Title: Proteins secreted by primary human amniotic mesenchymal stem cells into serum-free conditioned medium (1 to 484 of 969)

Mesenchymal stromal (stem) cells were isolated from the amnion collected at caesarean delivery by collagenase digestion. They were expanded in serum-containing medium and then kept for 24 hours in serum-free keratinocyte medium. The proteins released into this conditioned medium were then identified. Such media are being tested as cell-free treatments for skin wounds.

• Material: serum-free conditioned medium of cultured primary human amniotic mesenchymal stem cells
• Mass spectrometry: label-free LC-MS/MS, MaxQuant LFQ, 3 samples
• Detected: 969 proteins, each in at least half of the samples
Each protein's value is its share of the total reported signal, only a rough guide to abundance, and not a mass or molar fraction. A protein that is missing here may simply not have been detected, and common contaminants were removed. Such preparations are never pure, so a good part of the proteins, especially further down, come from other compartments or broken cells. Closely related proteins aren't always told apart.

Gene	Name	Abundance (ppm)
FN1	Fibronectin	130000
COL1A1	Collagen alpha-1(I) chain	78000
COL1A2	Collagen alpha-2(I) chain	45000
TIMP1	Metalloproteinase inhibitor 1	39000
COL3A1	Collagen alpha-1(III) chain	32000
SPARC	SPARC	31000
SERPINE1	Plasminogen activator inhibitor 1	24000
TGFBI	Transforming growth factor-beta-induced protein ig-h3	19000
ACTG1	Actin, cytoplasmic 2	19000
COL6A1	Collagen alpha-1(VI) chain	13000
SERPINE2	Glia-derived nexin	13000
PTX3	Pentraxin-related protein PTX3	13000
CHI3L1	Chitinase-3-like protein 1	12000
THBS1	Thrombospondin-1	11000
COL6A3	Collagen alpha-3(VI) chain	11000
DCN	Decorin	9900
TPI1	Triosephosphate isomerase	9600
VIM	Vimentin	9500
HSPA5	Endoplasmic reticulum chaperone BiP	9300
COL5A1	Collagen alpha-1(V) chain	8300
COL12A1	Collagen alpha-1(XII) chain	7700
HSPA8	Heat shock cognate 71 kDa protein	7100
POSTN	Periostin	6900
TAGLN	Transgelin	6900
YWHAE	14-3-3 protein epsilon	6600
FSTL1	Follistatin-related protein 1	6500
HSP90AA1	Heat shock protein HSP 90-alpha	6400
TPM4	Tropomyosin alpha-4 chain	6300
PKM	Pyruvate kinase PKM	6200
LUM	Lumican	6100
FBN1	Fibrillin-1	6100
MMP2	72 kDa type IV collagenase	6000
ALDOA	Fructose-bisphosphate aldolase A	5500
PXDN	Peroxidasin homolog	5200
ENO1	Alpha-enolase	5100
COL6A2	Collagen alpha-2(VI) chain	5000
IGFBP7	Insulin-like growth factor-binding protein 7	4800
P4HB	Protein disulfide-isomerase	4300
LGALS1	Galectin-1	4300
LOXL2	Lysyl oxidase homolog 2	4200
PEBP1	Phosphatidylethanolamine-binding protein 1	4000
SPON2	Spondin-2	3800
PRDX1	Peroxiredoxin-1	3800
UBA52/RPS27A/UBB/…	Ubiquitin-ribosomal protein eL40 fusion protein	3700
UCHL1	Ubiquitin carboxyl-terminal hydrolase isozyme L1	3400
IGFBP5	Insulin-like growth factor-binding protein 5	3300
QSOX1	Sulfhydryl oxidase 1	3300
IGFBP3	Insulin-like growth factor-binding protein 3	3200
PARK7	Parkinson disease protein 7	3200
PDIA3	Protein disulfide-isomerase A3	3200
IGFBP4	Insulin-like growth factor-binding protein 4	3100
PGAM1/PGAM2	Phosphoglycerate mutase 1	3000
ANXA5	Annexin A5	3000
CALR	Calreticulin	3000
NUCB1	Nucleobindin-1	2900
HSP90B1	Endoplasmin	2900
C1R	Complement C1r subcomponent	2900
NID1	Nidogen-1	2800
ACTN4	Alpha-actinin-4	2800
CALM3/CALM2/CALM1	Calmodulin-3	2800
GAPDH	Glyceraldehyde-3-phosphate dehydrogenase	2800
STC2	Stanniocalcin-2	2500
VCL	Vinculin	2500
LGALS3BP	Galectin-3-binding protein	2400
ANXA2/ANXA2P2	Annexin A2	2400
HSPA1B/HSPA1A	Heat shock 70 kDa protein 1B	2300
COL5A2	Collagen alpha-2(V) chain	2300
VCAN	Versican core protein	2300
EEF2	Elongation factor 2	2300
MSN	Moesin	2300
YWHAZ	14-3-3 protein zeta/delta	2200
TPM1	Tropomyosin alpha-1 chain	2200
B2M	Beta-2-microglobulin	2200
TUBA1B	Tubulin alpha-1B chain	2200
SOD1	Superoxide dismutase [Cu-Zn]	2200
EEF1A1/EEF1A1P5	Elongation factor 1-alpha 1	2100
PSAP	Prosaposin	2100
NME2/NME2P1	Nucleoside diphosphate kinase B	2100
CFL1	Cofilin-1	2100
LDHA	L-lactate dehydrogenase A chain	2100
FLNA	Filamin-A	1900
BGN	Biglycan	1900
NID2	Nidogen-2	1900
PCOLCE	Procollagen C-endopeptidase enhancer 1	1800
HSP90AB1	Heat shock protein HSP 90-beta	1800
CST3	Cystatin-C	1800
ACTC1/ACTA1	Actin, alpha cardiac muscle 1	1800
LAMC1	Laminin subunit gamma-1	1800
C1S	Complement C1s subcomponent	1800
COL4A2	Collagen alpha-2(IV) chain	1800
MAP2K1	Dual specificity mitogen-activated protein kinase kinase 1	1700
YWHAQ	14-3-3 protein theta	1700
PAPPA	Pappalysin-1	1600
TPM3	Tropomyosin alpha-3 chain	1600
AHCY	Adenosylhomocysteinase	1600
ACTN1	Alpha-actinin-1	1600
PPIA	Peptidyl-prolyl cis-trans isomerase A	1600
PGK1	Phosphoglycerate kinase 1	1600
HNRNPA2B1	Heterogeneous nuclear ribonucleoproteins A2/B1	1500
LAMB1	Laminin subunit beta-1	1500
PFN1	Profilin-1	1500
GDI2	Rab GDP dissociation inhibitor beta	1500
SPTAN1	Spectrin alpha chain, non-erythrocytic 1	1500
DKK3	Dickkopf-related protein 3	1400
FBLN1	Fibulin-1	1400
FLNB	Filamin-B	1400
TXN	Thioredoxin	1400
PRDX6	Peroxiredoxin-6	1400
VCP	Transitional endoplasmic reticulum ATPase	1300
S100A6	Protein S100-A6	1300
MDH1	Malate dehydrogenase, cytoplasmic	1300
SERPINH1	Serpin H1	1300
PPIB	Peptidyl-prolyl cis-trans isomerase B	1300
CRISPLD2	Cysteine-rich secretory protein LCCL domain-containing 2	1200
CALU	Calumenin	1200
PLOD1	Procollagen-lysine,2-oxoglutarate 5-dioxygenase 1	1200
MYH9	Myosin-9	1200
GDI1	Rab GDP dissociation inhibitor alpha	1200
SCG2	Secretogranin-2	1200
ATP5F1B	ATP synthase F(1) complex subunit beta, mitochondrial	1200
CXCL1	Growth-regulated alpha protein	1100
TLN1	Talin-1	1100
ST13/ST13P5/ST13P4	Hsc70-interacting protein	1100
SERPINF1	Pigment epithelium-derived factor	1100
TAGLN2	Transgelin-2	1100
ALDH1A1	Aldehyde dehydrogenase 1A1	1100
LTBP1	Latent-transforming growth factor beta-binding protein 1	1100
HSPA9	Stress-70 protein, mitochondrial	1100
SPOCK1	Testican-1	1100
ANXA1	Annexin A1	1100
C3	Complement C3	1100
PRDX2	Peroxiredoxin-2	1100
YWHAG	14-3-3 protein gamma	1100
CTSB	Cathepsin B	1000
LOX	Protein-lysine 6-oxidase	1000
PLOD2	Procollagen-lysine,2-oxoglutarate 5-dioxygenase 2	1000
MFGE8	Lactadherin	970
OLFML3	Olfactomedin-like protein 3	960
HSPE1	10 kDa heat shock protein, mitochondrial	960
CXCL5	C-X-C motif chemokine 5	960
SCG3	Secretogranin-3	930
FBLN2	Fibulin-2	850
ADAMTS1	A disintegrin and metalloproteinase with thrombospondin motifs 1	840
CLSTN1	Calsyntenin-1	820
HTRA1	Serine protease HTRA1	820
DPYSL2	Dihydropyrimidinase-related protein 2	820
CTSD	Cathepsin D	820
IGFBP2	Insulin-like growth factor-binding protein 2	810
LDHB	L-lactate dehydrogenase B chain	810
CKB	Creatine kinase B-type	800
ANP32A	Acidic leucine-rich nuclear phosphoprotein 32 family member A	800
HNRNPA1/HNRNPA1L2	Heterogeneous nuclear ribonucleoprotein A1	790
TALDO1	Transaldolase	790
LMNA	Prelamin-A/C	780
ALDOC	Fructose-bisphosphate aldolase C	770
ARHGDIA	Rho GDP-dissociation inhibitor 1	770
SET/SETSIP	Protein SET	760
CLU	Clusterin	750
OS9	Protein OS-9	750
RAB2A	Ras-related protein Rab-2A	740
EMILIN1	EMILIN-1	730
EIF4A2	Eukaryotic initiation factor 4A-II	730
TUBB4B	Tubulin beta-4B chain	720
RAB1A	Ras-related protein Rab-1A	710
MDH2	Malate dehydrogenase, mitochondrial	700
PDIA4	Protein disulfide-isomerase A4	700
CLTC	Clathrin heavy chain 1	700
NCL	Nucleolin	690
HSPD1	60 kDa heat shock protein, mitochondrial	690
COL11A1	Collagen alpha-1(XI) chain	680
CCDC80	Coiled-coil domain-containing protein 80	680
PDIA6	Protein disulfide-isomerase A6	680
H4C1	Histone H4	670
CCN2	CCN family member 2	670
DBI	Acyl-CoA-binding protein	660
LAMA4	Laminin subunit alpha-4	660
STIP1	Stress-induced-phosphoprotein 1	660
WDR1	WD repeat-containing protein 1	650
POMC	Pro-opiomelanocortin	650
PLS3	Plastin-3	640
SH3BGRL3	SH3 domain-binding glutamic acid-rich-like protein 3	640
APP	Amyloid-beta precursor protein	630
TXNDC5	Thioredoxin domain-containing protein 5	620
TKT	Transketolase	620
UBA1	Ubiquitin-like modifier-activating enzyme 1	610
UBE2K	Ubiquitin-conjugating enzyme E2 K	610
SPTBN1	Spectrin beta chain, non-erythrocytic 1	600
PRDX4	Peroxiredoxin-4	590
DPYSL3	Dihydropyrimidinase-related protein 3	590
HSPG2	Basement membrane-specific heparan sulfate proteoglycan core protein	590
LCP1	Plastin-2	590
CPE	Carboxypeptidase E	580
LAMA2	Laminin subunit alpha-2	570
SRPX2	Sushi repeat-containing protein SRPX2	570
PSMA7	Proteasome subunit alpha type-7	560
YWHAB	14-3-3 protein beta/alpha	560
PSMA6	Proteasome subunit alpha type-6	560
HYOU1	Hypoxia up-regulated protein 1	540
COL4A1	Collagen alpha-1(IV) chain	540
EEF1G	Elongation factor 1-gamma	530
RPS12	Small ribosomal subunit protein eS12	520
HNRNPK	Heterogeneous nuclear ribonucleoprotein K	520
EZR	Ezrin	510
AKR1B1	Aldo-keto reductase family 1 member B1	510
FKBP1A	Peptidyl-prolyl cis-trans isomerase FKBP1A	500
STMN1	Stathmin	500
HNRNPA3	Heterogeneous nuclear ribonucleoprotein A3	500
FBN2	Fibrillin-2	500
H2BC13/H2BC14/H2BC15/…	Histone H2B type 1-L	490
THBS2	Thrombospondin-2	490
CTHRC1	Collagen triple helix repeat-containing protein 1	490
PTGES3	Prostaglandin E synthase 3	480
GANAB	Neutral alpha-glucosidase AB	480
LTBP2	Latent-transforming growth factor beta-binding protein 2	480
RAD23B	UV excision repair protein RAD23 homolog B	480
ARF1/ARF3	ADP-ribosylation factor 1	480
TIMP2	Metalloproteinase inhibitor 2	470
SRPX	Sushi repeat-containing protein SRPX	470
PGM1	Phosphoglucomutase-1	470
CAP1	Adenylyl cyclase-associated protein 1	470
VAT1	Synaptic vesicle membrane protein VAT-1 homolog	460
PRDX3	Thioredoxin-dependent peroxide reductase, mitochondrial	460
DSTN	Destrin	460
FTH1	Ferritin heavy chain	450
CD44	CD44 antigen	450
MT1X/MT2A/MT1G/…	Metallothionein-1X	430
MYL6	Myosin light polypeptide 6	430
VAT1L	Synaptic vesicle membrane protein VAT-1 homolog-like	430
EEF1B2	Elongation factor 1-beta	430
PCMT1	Protein-L-isoaspartate(D-aspartate) O-methyltransferase	420
ENO3	Beta-enolase	420
TFPI2	Tissue factor pathway inhibitor 2	420
ANGPTL4	Angiopoietin-related protein 4	420
ECM1	Extracellular matrix protein 1	410
HSPA4	Heat shock 70 kDa protein 4	410
SERPINA3	Alpha-1-antichymotrypsin	410
CFB	Complement factor B	400
MATN2	Matrilin-2	400
RPS3	Small ribosomal subunit protein uS3	400
NME1	Nucleoside diphosphate kinase A	400
PSMA3	Proteasome subunit alpha type-3	400
PGD	6-phosphogluconate dehydrogenase, decarboxylating	390
CXCL6	C-X-C motif chemokine 6	390
YWHAH	14-3-3 protein eta	390
IGF2	Insulin-like growth factor 2	380
GSTP1	Glutathione S-transferase P	380
ACTR3	Actin-related protein 3	380
INHBA	Inhibin beta A chain	370
AKR1A1	Aldo-keto reductase family 1 member A1	370
FMOD	Fibromodulin	370
CAPZA2	F-actin-capping protein subunit alpha-2	370
GSTA4	Glutathione S-transferase A4	360
BMP1	Bone morphogenetic protein 1	360
GSTM1/GSTM4	Glutathione S-transferase Mu 1	360
PCBD1	Pterin-4-alpha-carbinolamine dehydratase	360
FBLN5	Fibulin-5	360
HDGF	Hepatoma-derived growth factor	360
EFEMP1	EGF-containing fibulin-like extracellular matrix protein 1	350
FABP5	Fatty acid-binding protein 5	350
PSMA5	Proteasome subunit alpha type-5	350
S100A4	Protein S100-A4	350
NUCB2	Nucleobindin-2	340
FSCN1	Fascin	340
S100A11	Protein S100-A11	340
HTRA3	Serine protease HTRA3	340
GLOD4	Glyoxalase domain-containing protein 4	340
EIF5A/EIF5A2/EIF5AL1	Eukaryotic translation initiation factor 5A-1	330
CRYZ	Quinone oxidoreductase	330
RAN	GTP-binding nuclear protein Ran	330
PSMB3	Proteasome subunit beta type-3	330
RAB11B/RAB11A	Ras-related protein Rab-11B	330
CCT6A	T-complex protein 1 subunit zeta	320
CNN1	Calponin-1	320
IGSF1	Immunoglobulin superfamily member 1	320
ALDH9A1	4-trimethylaminobutyraldehyde dehydrogenase	320
MSRA	Mitochondrial peptide methionine sulfoxide reductase	320
FKBP2	Peptidyl-prolyl cis-trans isomerase FKBP2	320
GNAO1	Guanine nucleotide-binding protein G(o) subunit alpha	320
PRDX5	Peroxiredoxin-5, mitochondrial	320
UBE2N/UBE2NL	Ubiquitin-conjugating enzyme E2 N	310
NPM1	Nucleophosmin	310
SDF4	45 kDa calcium-binding protein	310
NPEPPS	Puromycin-sensitive aminopeptidase	310
ALDH2	Aldehyde dehydrogenase, mitochondrial	310
PLTP	Phospholipid transfer protein	310
PSMA4	Proteasome subunit alpha type-4	300
PEA15	Astrocytic phosphoprotein PEA-15	300
KPNB1	Importin subunit beta-1	300
CDH2	Cadherin-2	300
CCN1	CCN family member 1	300
CCT2	T-complex protein 1 subunit beta	290
TXNL1	Thioredoxin-like protein 1	290
CHGB	Secretogranin-1	290
IQGAP1	Ras GTPase-activating-like protein IQGAP1	290
BPNT1	3'(2'),5'-bisphosphate nucleotidase 1	280
KTN1	Kinectin	280
DDX39B/DDX39A	Spliceosome RNA helicase DDX39B	280
PTPA	Serine/threonine-protein phosphatase 2A activator	280
ANXA6	Annexin A6	280
ENO2	Gamma-enolase	280
CLIC1	Chloride intracellular channel protein 1	270
MIF	Macrophage migration inhibitory factor	270
GAS6	Growth arrest-specific protein 6	270
RPS28	Small ribosomal subunit protein eS28	270
TPPP3	Tubulin polymerization-promoting protein family member 3	270
HSPA2	Heat shock-related 70 kDa protein 2	270
TFG	Protein TFG	270
RCN1	Reticulocalbin-1	270
IGFBP6	Insulin-like growth factor-binding protein 6	270
TPT1	Translationally-controlled tumor protein	270
SFN	14-3-3 protein sigma	260
DLST	Dihydrolipoyllysine-residue succinyltransferase component of 2-oxoglutarate dehydrogenase complex, mitochondrial	260
RAB6A/RAB6B	Ras-related protein Rab-6A	260
ATP6V1B2	V-type proton ATPase subunit B, brain isoform	260
TSHB	Thyrotropin subunit beta	260
CCT8	T-complex protein 1 subunit theta	260
CMPK1	UMP-CMP kinase	260
TXNRD1	Thioredoxin reductase 1, cytoplasmic	260
PRKCSH	Glucosidase 2 subunit beta	260
FKBP10	Peptidyl-prolyl cis-trans isomerase FKBP10	260
RCN3	Reticulocalbin-3	250
PSMB7	Proteasome subunit beta type-7	250
HNRNPD	Heterogeneous nuclear ribonucleoprotein D0	250
MYL12A/MYL12B	Myosin regulatory light chain 12A	250
PSMA1	Proteasome subunit alpha type-1	250
GNPDA1	Glucosamine-6-phosphate deaminase 1	250
PLD3	5'-3' exonuclease PLD3	240
TUBB	Tubulin beta chain	240
ARPC2	Actin-related protein 2/3 complex subunit 2	240
HARS1	Histidine--tRNA ligase, cytoplasmic	240
COTL1	Coactosin-like protein	230
CNPY2	Protein canopy homolog 2	230
DDAH1	N(G),N(G)-dimethylarginine dimethylaminohydrolase 1	230
DDB1	DNA damage-binding protein 1	230
PLEC	Plectin	230
QDPR	Dihydropteridine reductase	230
ALDH1A2	Retinal dehydrogenase 2	230
PSMA2	Proteasome subunit alpha type-2	230
APOE	Apolipoprotein E	230
RHOA/RHOC	Transforming protein RhoA	220
TAGLN3	Transgelin-3	220
HSPB1	Heat shock protein beta-1	220
GSTM3	Glutathione S-transferase Mu 3	220
CSF1	Macrophage colony-stimulating factor 1	220
FLNC	Filamin-C	220
NSFL1C	NSFL1 cofactor p47	210
AHNAK	Neuroblast differentiation-associated protein AHNAK	210
RPLP2	Large ribosomal subunit protein P2	210
NUTF2	Nuclear transport factor 2	210
PSME1	Proteasome activator complex subunit 1	210
ACTR2	Actin-related protein 2	210
UGP2	UTP--glucose-1-phosphate uridylyltransferase	210
PSMB1	Proteasome subunit beta type-1	210
RAB5B	Ras-related protein Rab-5B	200
UBE2I	SUMO-conjugating enzyme UBC9	200
TGM2	Protein-glutamine gamma-glutamyltransferase 2	200
MAP1B	Microtubule-associated protein 1B	200
KRT8	Keratin, type II cytoskeletal 8	200
ATP6V1A	V-type proton ATPase catalytic subunit A	200
PCBP1	Poly(rC)-binding protein 1	200
G6PD	Glucose-6-phosphate 1-dehydrogenase	200
EEF1A2	Elongation factor 1-alpha 2	190
CLEC11A	C-type lectin domain family 11 member A	190
UBE2V2	Ubiquitin-conjugating enzyme E2 variant 2	190
HMGB1	High mobility group protein B1	190
TFPI	Tissue factor pathway inhibitor	190
ERP29	Endoplasmic reticulum resident protein 29	190
IDH1	Isocitrate dehydrogenase [NADP] cytoplasmic	190
AEBP1	Adipocyte enhancer-binding protein 1	190
MANF	Mesencephalic astrocyte-derived neurotrophic factor	190
RPL12	Large ribosomal subunit protein uL11	180
CA2	Carbonic anhydrase 2	180
ERP44	Endoplasmic reticulum resident protein 44	180
RAB3A	Ras-related protein Rab-3A	180
CALD1	Caldesmon	180
CXCL3/CXCL2	C-X-C motif chemokine 3	180
CLIC4	Chloride intracellular channel protein 4	180
EEF1D	Elongation factor 1-delta	170
CRK	Adapter molecule crk	170
PSMC2	26S proteasome regulatory subunit 7	170
BASP1	Brain acid soluble protein 1	170
ACLY	ATP-citrate synthase	170
ACO2	Aconitate hydratase, mitochondrial	170
RPSA	Small ribosomal subunit protein uS2	170
SEPTIN7	Septin-7	170
CUTA	Protein CutA	170
CAND1	Cullin-associated NEDD8-dissociated protein 1	170
DYNLL2/DYNLL1	Dynein light chain 2, cytoplasmic	170
HSPA13	Heat shock 70 kDa protein 13	170
VASN	Vasorin	160
PAM	Peptidyl-glycine alpha-amidating monooxygenase	160
AGRN	Agrin	160
CAPZB	F-actin-capping protein subunit beta	160
CDH11	Cadherin-11	160
CSRP1	Cysteine and glycine-rich protein 1	160
ATP5F1A	ATP synthase F(1) complex subunit alpha, mitochondrial	160
FKBP4	Peptidyl-prolyl cis-trans isomerase FKBP4	160
STC1	Stanniocalcin-1	160
LASP1	LIM and SH3 domain protein 1	160
SH3BGRL	Adapter SH3BGRL	160
NPC2	NPC intracellular cholesterol transporter 2	160
CUL4B	Cullin-4B	160
SERPINB2	Plasminogen activator inhibitor 2	160
GLUD1/GLUD2	Glutamate dehydrogenase 1, mitochondrial	160
SERPINI1	Neuroserpin	160
UBE2L3/UBE2L5	Ubiquitin-conjugating enzyme E2 L3	160
TNC	Tenascin	160
CAT	Catalase	160
SYNCRIP	Heterogeneous nuclear ribonucleoprotein Q	150
SARS1	Serine--tRNA ligase, cytoplasmic	150
CRKL	Crk-like protein	150
NUCKS1	Nuclear ubiquitous casein and cyclin-dependent kinase substrate 1	150
ADAMTS2	A disintegrin and metalloproteinase with thrombospondin motifs 2	150
RAB14	Ras-related protein Rab-14	150
CD109	CD109 antigen	150
PPP1CA/PPP1CC	Serine/threonine-protein phosphatase PP1-alpha catalytic subunit	150
S100B	Protein S100-B	150
UFM1	Ubiquitin-fold modifier 1	150
RACK1	Small ribosomal subunit protein RACK1	150
HEXB	Beta-hexosaminidase subunit beta	140
ATP6V1C1	V-type proton ATPase subunit C 1	140
B4GALT1	Beta-1,4-galactosyltransferase 1	140
MAPK1	Mitogen-activated protein kinase 1	140
TPD52L2	Tumor protein D54	140
PSMB4	Proteasome subunit beta type-4	140
SOD2	Superoxide dismutase [Mn], mitochondrial	140
HPRT1	Hypoxanthine-guanine phosphoribosyltransferase	140
FABP3	Fatty acid-binding protein, heart	140
PSMB5	Proteasome subunit beta type-5	130
CCT4	T-complex protein 1 subunit delta	130
CBX3	Chromobox protein homolog 3	130
PAFAH1B3	Platelet-activating factor acetylhydrolase IB subunit alpha1	130
MYH14	Myosin-14	130
CCT5	T-complex protein 1 subunit epsilon	130
PABPC1	Polyadenylate-binding protein 1	130
ATIC	Bifunctional purine biosynthesis protein ATIC	130
CAPZA1	F-actin-capping protein subunit alpha-1	130
RBMX/RBMXL1/RBMXL2	RNA-binding motif protein, X chromosome	130
MAPRE1	Microtubule-associated protein RP/EB family member 1	130
PITHD1	PITH domain-containing protein 1	130
TPP1	Tripeptidyl-peptidase 1	130
TPD52	Tumor protein D52	130
MFAP2	Microfibrillar-associated protein 2	130
ADH5	Alcohol dehydrogenase class-3	130
FSTL3	Follistatin-related protein 3	130
COPS4	COP9 signalosome complex subunit 4	130
PTBP1	Polypyrimidine tract-binding protein 1	130
BLVRB	Flavin reductase (NADPH)	120
ATP6V1E1	V-type proton ATPase subunit E 1	120
AK1	Adenylate kinase isoenzyme 1	120
COL8A1	Collagen alpha-1(VIII) chain	120
PPA1	Inorganic pyrophosphatase	120
RDX	Radixin	120
CS	Citrate synthase, mitochondrial	120
CRABP1	Cellular retinoic acid-binding protein 1	120
PGM2	Phosphopentomutase	120
HEXA	Beta-hexosaminidase subunit alpha	120
PCBP2	Poly(rC)-binding protein 2	120
RPL10A	Large ribosomal subunit protein uL1	120
RAC1/RAC3/RAC2	Ras-related C3 botulinum toxin substrate 1	120
RAB7A	Ras-related protein Rab-7a	120
GRN	Progranulin	120
LAP3	Cytosol aminopeptidase	120
SKP1	S-phase kinase-associated protein 1	120
RPLP0/RPLP0P6	Large ribosomal subunit protein uL10	120
ALDH7A1	Alpha-aminoadipic semialdehyde dehydrogenase	120
EIF3J	Eukaryotic translation initiation factor 3 subunit J	120
ATP5F1D	ATP synthase F(1) complex subunit delta, mitochondrial	120
LZIC	Protein LZIC	110
CCT3	T-complex protein 1 subunit gamma	110
NAMPT	Nicotinamide phosphoribosyltransferase	110
GMPPB	Mannose-1-phosphate guanylyltransferase catalytic subunit beta	110
PPP1R7	Protein phosphatase 1 regulatory subunit 7	110
RIDA	2-iminobutanoate/2-iminopropanoate deaminase	110
CTSZ	Cathepsin Z	110
OTUB1	Ubiquitin thioesterase OTUB1	110
HK1	Hexokinase-1	110
DKK1	Dickkopf-related protein 1	110
ARPC4	Actin-related protein 2/3 complex subunit 4	110
PSMD11	26S proteasome non-ATPase regulatory subunit 11	110
CZIB	CXXC motif containing zinc binding protein	110
NUDC	Nuclear migration protein nudC	110
ARCN1	Coatomer subunit delta	110
H2AZ2/H2AZ1/H2AC14/…	Histone H2A.V	110

The most abundant proteins are extracellular matrix components typical of fibroblast-like cells. These include fibronectin, collagens I, III, V, VI and XII, SPARC, decorin, lumican and periostin, together with the collagen cross-linking enzyme LOXL2 and the protease inhibitor TIMP1. Abundant cytoplasmic proteins such as glycolytic enzymes and chaperones also appear, which points to some release of cell contents.